# Rbm34, RNA-binding protein 34 in Mus musculus [Q8C5L7]

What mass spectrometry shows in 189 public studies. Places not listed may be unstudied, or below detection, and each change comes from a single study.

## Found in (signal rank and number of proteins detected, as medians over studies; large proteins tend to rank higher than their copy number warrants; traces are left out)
T-cell blasts: rank 620 of 4100 (1 study)
NSC-34 cells: rank 1300 of 6300 (1 study)
activated CD4+ T cells: rank 1100 of 4600 (2 studies, 1000 to 1300)
Th17 cells: rank 1400 of 6000 (1 study)
Neuro-2a cells: rank 1500 of 6900 (3 studies, 1200 to 1600)
CGR8 cells: rank 1500 of 6000 (1 study)
J774A.1 cells: rank 1500 of 5900 (1 study)
MH22a cells: rank 1600 of 6300 (1 study)
pluripotent stem cells: rank 1800 of 7000 (1 study)
bone marrow inflammatory monocytes: rank 1800 of 6700 (1 study)
embryonic stem cells: rank 1600 of 5000 (23 studies, middle half 1300 to 2000)
LM3 cells: rank 1700 of 5800 (1 study)
retinal progenitor cells: rank 1800 of 4700 (1 study)
Th2 cells: rank 2300 of 7200 (2 studies, 1800 to 2700)
pancreatic cancer organoids: rank 2000 of 5100 (1 study)
gastruloids: rank 1900 of 5000 (1 study)
lung adenocarcinoma cells: rank 2100 of 5500 (1 study)
CD4+ T cells: rank 2400 of 7100 (5 studies, 2100 to 4200)
BMA3.1A7 cells: rank 2100 of 5500 (1 study)
CD8+ T cells: rank 2400 of 6600 (13 studies, middle half 2200 to 2900)
embryo: rank 2300 of 5700 (1 study)
muscle stem cells: rank 2600 of 6900 (1 study)
lymph node T cells: rank 2600 of 7000 (1 study)
N9 microglia: rank 2500 of 6300 (1 study)
Pfa1 cells: rank 2000 of 4100 (1 study)
cytotoxic T cells: rank 2600 of 6600 (5 studies, 2100 to 3200)
colon epithelial cells: rank 2500 of 6200 (2 studies, 2100 to 3000)
activated B cells: rank 2900 of 7800 (2 studies, 1900 to 3800)
E0771 cells: rank 2500 of 6000 (1 study)
blood progenitor cells: rank 3000 of 8300 (1 study)
B16-F10 cells: rank 2800 of 7400 (1 study)
embryonic fibroblasts: rank 2700 of 6400 (13 studies, middle half 2200 to 2900)
head: rank 2600 of 5800 (1 study)
MEF cells: rank 2400 of 5100 (1 study)
Y1 cells: rank 2000 of 3400 (1 study)
blastocyst: rank 2300 of 4400 (3 studies, 2100 to 3700)
LLC cells: rank 2600 of 5500 (1 study)
Hepa 1-6 cells: rank 3100 of 7800 (1 study)
C2C12 cells: rank 3000 of 7200 (1 study)
Ba/F3 cells: rank 2600 of 5300 (2 studies, 2000 to 3200)
naive CD4+ T cells: rank 2400 of 4200 (2 studies, 2100 to 2600)
induced regulatory T cells: rank 2300 of 3800 (1 study)
naive CD8+ T cells: rank 2500 of 4700 (2 studies, 2200 to 2900)
T cells: rank 3000 of 6800 (2 studies, 2600 to 3500)
bone marrow: rank 3200 of 7600 (2 studies, 1700 to 4800)
NIH-3T3 cells: rank 2800 of 5700 (5 studies, 2400 to 3500)
neuroblastoma tumor: rank 3400 of 8200 (2 studies, 2600 to 4200)
hepatoma cells: rank 3500 of 8600 (1 study)
spleen B cells: rank 2900 of 5900 (2 studies, 2400 to 3500)
immortalized bone marrow-derived macrophages: rank 2800 of 5400 (2 studies, 2600 to 3000)
tenocytes: rank 3100 of 6200 (1 study)
MutuDC cells: rank 3100 of 6400 (1 study)
ML-1 cells: rank 3300 of 7000 (1 study)
IMG microglial cells: rank 3500 of 7700 (2 studies, 3500 to 3600)
microglia: rank 3400 of 7000 (3 studies, 1600 to 4400)
stomach: rank 3400 of 7100 (1 study)
BV-2 cells: rank 3200 of 6200 (3 studies, 2400 to 3400)
spinal cord macrophages: rank 3800 of 8400 (1 study)
B cells: rank 3400 of 6800 (2 studies, 3200 to 3600)
primary myoblasts: rank 2900 of 5000 (2 studies, 1900 to 4000)
spermatogonia: rank 3200 of 5900 (2 studies, 2800 to 3600)
podocytes: rank 3600 of 7400 (1 study)
fibroblasts: rank 3300 of 6400 (2 studies, 3100 to 3500)
preMegE bone marrow progenitors: rank 2700 of 4200 (1 study)
anterior presomitic mesoderm: rank 3700 of 7500 (1 study)
preCFU-E bone marrow progenitors: rank 2800 of 4400 (1 study)
iKras PDAC cells: rank 3100 of 5100 (1 study)
RAW264.7 cells: rank 3100 of 5100 (4 studies, 1900 to 3600)
cancer-associated fibroblasts: rank 3200 of 5500 (1 study)
posterior presomitic mesoderm: rank 3700 of 7400 (1 study)
CLU177 cells: rank 2800 of 4100 (1 study)
bone marrow-derived macrophages: rank 3900 of 7800 (3 studies, 3500 to 4800)
colon epithelium (Mus musculus with Citrobacter rodentium): rank 3600 of 6300 (1 study)
immortalized macrophages: rank 3200 of 4900 (1 study)
mIMCD-3 cells: rank 3200 of 5100 (2 studies, 2900 to 3600)
thymus: rank 4200 of 7900 (2 studies, 3800 to 4600)
spleen: rank 3800 of 6600 (5 studies, 1200 to 5300)
intestinal organoids: rank 3400 of 5300 (2 studies, 3100 to 3800)
marginal zone B cells: rank 3300 of 4900 (1 study)
large intestine: rank 4100 of 7300 (1 study)
splenic marginal zone B cells: rank 3300 of 4900 (1 study)
kidney glomerulus: rank 4400 of 8800 (1 study)
cortical neurons (Mus musculus with West Nile virus): rank 3300 of 4800 (1 study)
cortical astrocytes: rank 3900 of 6500 (1 study)
hepatocytes: rank 4200 of 7700 (2 studies, 3700 to 4800)
mini-oocytes: rank 3800 of 6000 (1 study)
mast cells: rank 4000 of 6600 (1 study)
glomeruli: rank 4900 of 9700 (1 study)
cortical neurons: rank 4200 of 7000 (2 studies, 3600 to 4700)
spinal cord neural stem cells: rank 3600 of 5400 (1 study)
spermatocytes: rank 4200 of 7000 (1 study)
somites: rank 4400 of 7500 (1 study)
hematopoietic progenitor cells: rank 4200 of 6600 (1 study)
glomerulus: rank 4400 of 7400 (2 studies, 3800 to 5000)
liver: rank 4100 of 6400 (6 studies, 150 to 6200)
neural stem cells: rank 4000 of 6200 (2 studies, 2300 to 5800)
retina: rank 4100 of 6100 (2 studies, 3000 to 5300)
testis: rank 5200 of 8900 (2 studies, 4800 to 5600)
embryo head: rank 5000 of 7400 (1 study)
spinal cord stem cell cultures: rank 5300 of 7700 (1 study)
lung: rank 6700 of 9700 (1 study)

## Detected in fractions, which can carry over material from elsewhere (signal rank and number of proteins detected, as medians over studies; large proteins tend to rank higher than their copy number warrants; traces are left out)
T-cell blasts, exosomes: rank 180 of 3100 (1 study)
embryonic stem cells, nucleus: rank 300 of 4900 (2 studies, 280 to 330)
pluripotent stem cells, chromatin: rank 420 of 5600 (1 study)
embryonic stem cells, acid-extracted histones: rank 210 of 1200 (1 study)
embryonic stem cells, chromatin: rank 370 of 3500 (5 studies, 110 to 460)
epiblast stem cells, chromatin: rank 430 of 4000 (1 study)
early differentiated embryonic stem cells, chromatin: rank 490 of 4200 (1 study)
T-cell blasts, T-cell immunological synaptosomes: rank 880 of 3300 (1 study)
C2C12 cells, nucleus: rank 1400 of 5800 (1 study)

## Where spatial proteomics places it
nucleus, non-chromatin: E14TG2a cells

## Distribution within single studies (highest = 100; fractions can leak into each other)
BV-2 cells 100, microglia 39, cultured microglia 16
spleen 100, liver 65, bone marrow 64, stomach 16, down to brain 3
fractions of neural stem cells: nucleus 100, whole 33, cytosol 21

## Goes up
8-cell embryo vs 4-cell embryo — mouse oocytes and preimplantation embryos — quantified only in 8-cell (n=3)
LPS + IL-4 stimulation vs naive — primary B cells from mouse lymph nodes, activated in culture — 2.4× (n=3)
activated vs naive — primary B cells from mouse lymph nodes — 2.3× (n=3)
LPS and IL-4 (24 h) vs naive — CD19+ B cells sorted from lymph nodes of adult C57BL/6 mice — 1.8× (n=3)
anti-CD40 + IL-4 (40 h) vs naive — B cells purified from lymph nodes of adult C57BL/6 mice — 1.6× (n=3)
anti-IgM (40 h) vs naive — B cells purified from lymph nodes of adult C57BL/6 mice — 1.6× (n=3)
anti-IgM + anti-CD40 (40 h) vs naive — B cells purified from lymph nodes of adult C57BL/6 mice — 1.7× (n=3)
anti-IgM + anti-CD40 + IL-4 (40 h) vs naive — B cells purified from lymph nodes of adult C57BL/6 mice — 1.9× (n=3)
anti-IgM + IL-4 (40 h) vs naive — B cells purified from lymph nodes of adult C57BL/6 mice — 1.7× (n=3)
blastocyst vs full-grown oocyte — blastocysts from C57BL/6J female x PWK/PhJ male mice, cultured in vitro from 8-cell embryos vs full-grown oocytes of C57BL/6J female mice — quantified only in Blastocyst (n=2)
CRM12 C. rodentium-attached cells (6 dpi) vs uninfected — EpCAM+ colonic epithelial cells sorted from distal colon of C57BL/6 mice — 1.5× (n=3)
CYLD-deficient vs wild-type, day 4 of reprogramming — mouse embryonic fibroblasts and early iPSC colonies during reprogramming with Yamanaka factors — 1.5× (n=3)
Lonp1 siRNA knockdown (48 h) vs non-targeting siRNA — immortalized mouse embryonic fibroblasts — quantified only in LONP1 KD (n=3)
Klhl13 and Dusp9 heterozygous deletion vs XX wild type — female 1.8 XX mouse embryonic stem cells — 1.5× (n=6)
LPS (24 h) vs untreated, in MARCKS knockout cells — immortalized mouse macrophages with CRISPR MARCKS knockout — 1.7× (n=3)
wild-type Citrobacter rodentium infection vs uninfected — intestinal epithelial cells isolated from the colon of mice — 2.1× (n=2)
liver-specific Lonp1 knockout vs wild type — liver of mice — 2.2× (n=3)
osmotic stress (sucrose 450 mosm/L, 24 h) vs control medium, both mock transfected — mouse embryonic fibroblast (MEF) cells — 1.6× (n=5)
osmotic stress (sucrose 450 mosm/L, 24 h) vs control medium, both Bpgm knockdown — mouse embryonic fibroblast (MEF) cells — 1.7× (n=5)
Mettl9 knockout vs wild type — neural stem cells differentiated in culture from mouse E14 embryonic stem cells — 1.5× (n=3)
valinomycin vs vehicle — mouse NIH-3T3 fibroblasts — quantified only in Valinomycin (n=3)
early diplotene vs late pachytene spermatocytes — sorted male germ cells from mouse testis — 2× (n=3)

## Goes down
C. rodentium-attached vs non-attached cells, wild-type infection at 6 dpi — EpCAM+ colonic epithelial cells sorted from distal colon of C57BL/6 mice — 1.8× (n=3)
C. rodentium-attached vs non-attached cells, CRM12 infection at 6 dpi — EpCAM+ colonic epithelial cells sorted from distal colon of C57BL/6 mice — 1.5× (n=3)
differentiated enterocyte-like state (Wnt inhibition with IWP-2) vs crypt-like state (Wnt stimulation with CHIR99021) — mini-gut organoids grown from mouse Lgr5+ intestinal stem cells in Matrigel — 3.9× (n=3)
differentiated (Wnt inhibition, IWP-2) vs crypt-like (Wnt stimulation, CHIR99021) — mini-gut organoids grown in Matrigel from mouse Lgr5+ intestinal stem cells — 3.9× (n=3)
ethanol vs untreated, in Bbs4 knockout cells — mouse kidney medullary (KM) cells — quantified only in Bbs4 KO untreated (n=3)
early pachytene vs zygotene spermatocytes — sorted male germ cells from mouse testis — 2.1× (n=3)

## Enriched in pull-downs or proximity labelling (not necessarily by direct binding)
FUS pull-down vs control pull-down — affinity pull-downs from cultured mouse cells — 4.7× (n=4)
EU-labelled vs no-EU control, 0 h of NANOG degradation — EU-RNA click-chemistry pull-downs from mouse embryonic stem cells — 13× (n=3)
EU-labelled vs no-EU control, 2 h of NANOG degradation — EU-RNA click-chemistry pull-downs from mouse embryonic stem cells — 10× (n=3)
EU-labelled vs no-EU control, 6 h of NANOG degradation — EU-RNA click-chemistry pull-downs from mouse embryonic stem cells — 6.1× (n=3)

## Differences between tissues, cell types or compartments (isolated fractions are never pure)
nucleus vs whole cell input — mouse neural stem cells — 3× higher (n=4)
nucleus vs cytosol — mouse neural stem cells — 4.6× higher (n=4)
pDC vs cDC2 — Mus musculus — 1.6× lower (n=4)
outer nuclear layer vs photoreceptor segments, in control mice — Mus musculus — 1.7× higher (n=6)
exosomes vs parental cell lysate — Mus musculus T-cell blasts — 9.3× higher (n=3)
exosomes vs parental cell lysate — Mus musculus T-cell blasts — 1.5× lower (n=3)

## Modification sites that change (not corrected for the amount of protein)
S19 phosphorylation (Q8C5L7): etoposide (0.5 µM, 4 h) vs untreated — mouse embryonic stem cells grown in SILAC medium — 1.7× lower (n=2)